Title: Properdin (LOC106566833) in Salmo salar

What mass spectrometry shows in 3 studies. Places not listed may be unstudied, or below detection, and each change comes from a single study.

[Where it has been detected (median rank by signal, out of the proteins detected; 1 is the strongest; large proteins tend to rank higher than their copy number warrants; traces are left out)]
- blood serum	no. 120 of 440 (1 study)
- blood plasma	no. 140 of 370 (1 study)
- pituitary gland	no. 6200 of 9400 (1 study)